## Q8SCY8 (PHIKZ174) in Pseudomonas phage phiKZ

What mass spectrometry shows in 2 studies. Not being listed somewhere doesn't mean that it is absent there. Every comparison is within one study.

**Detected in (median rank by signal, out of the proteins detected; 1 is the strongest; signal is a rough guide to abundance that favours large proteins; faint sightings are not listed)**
* cultured cells (Pseudomonas aeruginosa with Pseudomonas phage phiKZ) | #1200 of 2700 (1 study)

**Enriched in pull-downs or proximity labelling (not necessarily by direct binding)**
* virion-packaged gp93-FLAG pull-down vs mNeonGreen-FLAG pull-down, in anti-FLAG pull-downs from Pseudomonas aeruginosa PAO1 cells infected with phage phiKZ for 15 min: quantified only in gp93 virion (n=3)
* virion-packaged gp95-FLAG pull-down vs mNeonGreen-FLAG pull-down, in anti-FLAG pull-downs from Pseudomonas aeruginosa PAO1 cells infected with phage phiKZ for 15 min: quantified only in gp95 virion (n=3)